CCDC120 – Coiled-coil domain-containing protein 120 in Homo sapiens [Q96HB5]

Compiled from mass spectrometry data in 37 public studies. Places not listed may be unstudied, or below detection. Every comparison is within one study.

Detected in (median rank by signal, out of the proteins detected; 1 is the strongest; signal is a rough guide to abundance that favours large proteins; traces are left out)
jejunal enterocytes: no. 500 of 6200 (1 study)
jejunal mucosa: no. 1000 of 6400 (1 study)
SW1990 cells: no. 1600 of 7000 (1 study)
melanoma: no. 2900 of 7300 (1 study)
skin: no. 2200 of 3400 (1 study)
MCF10A cells: no. 3300 of 6300 (1 study)
iPSC-derived dopaminergic neurons: no. 4000 of 8800 (1 study)
MIA PaCa-2 cells: no. 4300 of 8600 (1 study)
MCF7 cells: no. 4800 of 8900 (1 study)
BT-20 cells: no. 4900 of 8100 (1 study)
2-cell embryo: no. 4200 of 6100 (1 study)
ARPE-19 cells: no. 5100 of 8300 (1 study)
embryoid bodies: no. 5300 of 8900 (1 study)
skin organoid epidermis: no. 4800 of 7100 (1 study)
embryonic stem cells: no. 5700 of 8900 (1 study)
COR-L24 cells: no. 5900 of 8500 (1 study)
foreskin fibroblasts: no. 6100 of 8800 (1 study)
HCT116 cells: no. 7500 of 11000 (1 study)

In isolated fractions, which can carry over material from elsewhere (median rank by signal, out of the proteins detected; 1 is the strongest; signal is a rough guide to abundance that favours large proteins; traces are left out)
Jurkat cells, extracellular vesicles: no. 170 of 4600 (1 study)

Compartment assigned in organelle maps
nucleus (UniProt gives cytoplasm and cytoskeleton): U2OS cells

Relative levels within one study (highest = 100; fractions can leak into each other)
upper aerodigestive tract cancer cell lines 100, endometrium cancer cell lines 84, esophagus cancer cell lines 75, stomach cancer cell lines 68, down to pleura cancer cell lines 15
MDA-MB-468 cells 100, HCC1937 cells 84, MDA-MB-453 cells 66, HCC2157 cells 53, down to MDA-MB-231 cells 45
KARPAS-45 cells 100, A3 cells 83, NALM-16 cells 75, P12-ICHIKAWA cells 70, down to MOLT-17 cells 17
SW1990 cells 100, Panc 10.05 cells 4, HPAC cells 1, PANC-1 cells 1

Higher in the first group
MLN4924 vs DMSO in complete medium — human HEK293T cells — 3.1-fold (n=4)
MLN4924 vs DMSO in cysteine-free medium — human HEK293T cells — 2.8-fold (n=4)
induced hepatocytes vs iPSCs, both control — induced hepatocytes differentiated from human iPSCs in culture vs human induced pluripotent stem cells — 3.1-fold (n=5)
Ngn2-induced neurons (18 days) vs hiPSCs — human hiPSC-derived Ngn2-induced neurons vs human hiPSCs — 6.5-fold (n=2)
day 1 vs day 0 of neuronal differentiation — H9 human embryonic stem cells differentiating into induced neurons by NGN2 induction — 1.3-fold (n=2)
day 7 of neuronal induction vs undifferentiated iPSCs — human iPSC-derived cells carrying doxycycline-inducible NGN2, cultured feeder-free — quantified only in Day 7 neurons (n=3)
day 14 of neuronal induction vs undifferentiated iPSCs — human iPSC-derived cells carrying doxycycline-inducible NGN2, cultured feeder-free — quantified only in Day 14 neurons (n=3)
day 7 of neuronal differentiation vs undifferentiated iPSCs — human KOLF2.1J iPSCs differentiated into neurons in culture — 2.9-fold (n=5)
day 10 of neuronal differentiation vs undifferentiated iPSCs — human KOLF2.1J iPSCs differentiated into neurons in culture — 3.6-fold (n=5)
day 14 of neuronal differentiation vs undifferentiated iPSCs — human KOLF2.1J iPSCs differentiated into neurons in culture — 4.2-fold (n=5)
day 21 of neuronal differentiation vs undifferentiated iPSCs — human KOLF2.1J iPSCs differentiated into neurons in culture — 4.5-fold (n=5)
day 28 of neuronal differentiation vs undifferentiated iPSCs — human KOLF2.1J iPSCs differentiated into neurons in culture — 5.3-fold (n=5)
basal-out suspension culture vs Matrigel culture, both in differentiation medium for 6 days — human jejunal enteroids derived from adult stem cells — 7.8-fold (n=4)
apical-out suspension culture vs Matrigel culture, both in differentiation medium for 6 days — human jejunal enteroids derived from adult stem cells — 71-fold (n=4)
CD44 siRNA knockdown vs control — human MDA-MB-468 breast cancer cells — 1.7-fold (n=3)
day 8 vs day 0 of neuronal induction, 2D culture — human ReNcell neural stem cells differentiated into neurons — 1.7-fold (n=2)
day 18 vs day 0 of neuronal induction, 2D culture — human ReNcell neural stem cells differentiated into neurons — 1.7-fold (n=2)
day 3 vs day 0 of neuronal induction, 3D culture — human ReNcell neural stem cells differentiated into neurons — 1.5-fold (n=2)
day 8 vs day 0 of neuronal induction, 3D culture — human ReNcell neural stem cells differentiated into neurons — 1.8-fold (n=2)
day 18 vs day 0 of neuronal induction, 3D culture — human ReNcell neural stem cells differentiated into neurons — 1.6-fold (n=2)
hypoxia vs normoxia, both at pH 6.4 — human SW1222 colorectal cancer cells — 2-fold (n=3)
acidic pH 6.4 vs pH 7.4, both in hypoxia — human SW1222 colorectal cancer cells — 1.7-fold (n=3)

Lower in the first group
day 2 vs day 0 of neuronal differentiation — H9 human embryonic stem cells differentiating into induced neurons by NGN2 induction — 2-fold (n=2)
day 4 vs day 0 of neuronal differentiation — H9 human embryonic stem cells differentiating into induced neurons by NGN2 induction — 2.6-fold (n=2)
day 6 vs day 0 of neuronal differentiation — H9 human embryonic stem cells differentiating into induced neurons by NGN2 induction — 2.5-fold (n=2)
day 8 vs day 0 of neuronal differentiation — H9 human embryonic stem cells differentiating into induced neurons by NGN2 induction — 1.9-fold (n=2); this study has 2 more such comparisons
co-culture with neural progenitor cells vs spheroids alone — human MCF-7 breast cancer cells FACS-sorted from 3D spheroids — 1.5-fold (n=4)

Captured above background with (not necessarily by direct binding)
APEX2-ULK1 vs APEX2 alone, both with non-targeting siRNA — APEX2 proximity-labelling streptavidin pull-downs from human HEK293 Flp-In T-REx cells — quantified only in APEX2-ULK1, control siRNA (n=3)
LYN-miniTurbo pull-down vs GFP-miniTurbo, both DMSO — streptavidin pull-downs of miniTurbo proximity labelling in human Flp-In T-REx 293 cells — 3.9-fold (n=3)
BioID-Myc-EYA4 pull-down vs BioID-Myc alone — streptavidin pull-downs of biotinylated proteins from human HEK293T cells expressing BioID-Myc constructs — quantified only in BioID-EYA4 (n=4)

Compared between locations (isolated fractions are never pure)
100,000 g pellet vs 10,000 g pellet — extracellular vesicles from conditioned medium of human Jurkat cells — 73-fold lower (n=3)

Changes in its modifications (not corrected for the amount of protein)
S10 phosphorylation (Q96HB5): 10% serum (10 min) vs untreated — human HaCaT cells — 2.7-fold higher (n=4)
S256 phosphorylation (Q96HB5): 4 days vs 0 min of differentiation — human pluripotent stem cells differentiating into cerebral organoids — 1.3-fold lower (n=4)
S283 phosphorylation (Q96HB5): 14H SGK inhibitor vs DMSO, both with IGF1 — human HEK293 cells — 1.7-fold lower (n=3)
S302 phosphorylation (Q96HB5): 10% serum (10 min) vs untreated — human cardiac myocytes (HCM) in culture — 9-fold lower (n=4)
S302 phosphorylation (Q96HB5): 10% serum (10 min) vs untreated — human HaCaT cells — 5.3-fold lower (n=4)
S331 phosphorylation (Q96HB5): 10% serum (10 min) vs untreated — human DLD-1 cells — 1.9-fold lower (n=4)
S331 phosphorylation (Q96HB5): 10% serum (10 min) vs untreated — human HaCaT cells — 1.5-fold lower (n=4)
S331 phosphorylation (Q96HB5): 10% serum (10 min) vs untreated — human ML-1 cells — 3.3-fold lower (n=4)
S358 phosphorylation (Q96HB5): 10% serum (10 min) vs untreated — human ML-1 cells — 26-fold higher (n=4)
S360 phosphorylation (Q96HB5): 10% serum (10 min) vs untreated — human ML-1 cells — 20-fold lower (n=4)
S360 phosphorylation (Q96HB5): DYRK1B-SFB overexpression (doxycycline, 36 h) vs DYRK1B control line — human RPE1 epithelial cells — 1.5-fold lower (n=2)
S360 phosphorylation (Q96HB5): MRTX1257 (24 h) vs DMSO — human SW837 colorectal cancer cells — 1.4-fold higher (n=4)
S376 phosphorylation (Q96HB5): cisplatin for 24 h vs untreated, V5-CT45 cells — human OVCAR5 ovarian cancer cells — 1.6-fold lower (n=4)
S393 phosphorylation (Q96HB5): 10% serum (10 min) vs untreated — human DLD-1 cells — 51-fold lower (n=4)
S393 phosphorylation (Q96HB5): 10% serum (10 min) vs untreated — human HaCaT cells — 180-fold lower (n=4)
S498 phosphorylation (Q96HB5): 10% serum (10 min) vs untreated — human HaCaT cells — 7.9-fold lower (n=4)
S615 phosphorylation (Q96HB5): 10% serum (10 min) vs untreated — human HaCaT cells — 5.9-fold higher (n=4)
S615 phosphorylation (Q96HB5): cisplatin for 24 h vs untreated, V5-CT45 cells — human OVCAR5 ovarian cancer cells — 1.9-fold lower (n=4)